== Free fatty acids and lipid mediators in human oncocytic (Hürthle cell) thyroid tumors (reversed-phase LC-MS, negative mode) ==

Oncocytic (Hürthle cell) thyroid tumors carry complex I mitochondrial DNA mutations and are packed with mitochondria. Frozen tumor specimens were homogenized and extracted with methanol for negative-mode reversed-phase LC-MS of free fatty acids, oxylipins and bile acids.

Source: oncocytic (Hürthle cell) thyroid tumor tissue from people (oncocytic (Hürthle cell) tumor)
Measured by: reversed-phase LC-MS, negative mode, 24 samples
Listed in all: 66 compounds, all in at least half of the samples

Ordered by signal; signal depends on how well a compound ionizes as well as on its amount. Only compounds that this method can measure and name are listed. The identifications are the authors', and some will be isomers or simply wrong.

Compound	Found in
Arachidonic acid	24/24
Stearic acid	24/24
Linoleic acid	24/24
Palmitic acid	24/24
Oleic acid	24/24
Eicosatrienoic acid	24/24
Docosahexaenoic acid	24/24
Eicosapentaenoic acid	24/24
Docosapentaenoic acid	24/24
Palmitoleic acid	24/24
Adrenic acid	24/24
Arachidic acid	24/24
Myristic acid	24/24
Eicosadienoic acid	24/24
Eicosenoic acid	24/24
gamma-Linolenic acid	24/24
17-Methylstearic acid	24/24
Nervonic acid	24/24
13-Docosenoic acid	24/24
alpha-Linolenic acid	24/24
Dodecanedioic acid	24/24
Hexose	24/24
Undecanedioic acid	24/24
Heptadecanoic acid	24/24
Pentadecanoic acid	24/24
Tetradecanedioic acid	24/24
Sebacic acid	24/24
Nonadecanoic acid	24/24
2-Hydroxyhexadecanoic acid	24/24
16-Hydroxypalmitic acid	24/24
3-Hydroxydecanoic acid	24/24
Theophylline	17/24
Hexadecanedioic acid	24/24
13-HODE	24/24
Azelaic acid	24/24
4-Hydroxystyrene	24/24
Oxypurinol	24/24
Lauric acid	24/24
Phenylacetylglutamine	24/24
9,10-DiHOME	24/24
Glycochenodeoxycholic acid	24/24
3-Oxooctadecanoic acid	24/24
3-Hydroxyoctanoic acid	24/24
9-cis-Retinoic acid	24/24
2-Aminooctanoic acid	21/24
Glycodeoxycholic acid	21/24
Myristoleic acid	24/24
Deoxycholic acid	23/24
12-HETE or 8-HETE	24/24
Levulinic acid	24/24
Cholic acid	24/24
3-Hydroxyhexanoic acid	24/24
15-HETE	24/24
Glycocholic acid	19/24
Capric acid	24/24
Eicosanedioic acid	24/24
Salicylic acid	24/24
11-HETE	22/24
Phenyllactic acid	24/24
N-Formylmethionine	20/24
Ribothymidine	20/24
3-Methyladipic acid	24/24
Mandelic acid	24/24
Warfarin	24/24
Glycoursodeoxycholic acid	14/24
Chenodeoxycholic acid	13/24

Arachidonic acid leads, followed by stearic and linoleic acids. Long-chain polyunsaturated fatty acids such as docosahexaenoic, docosapentaenoic and eicosapentaenoic acids rank high. Free fatty acid levels in surgical tissue can rise through lipolysis after removal.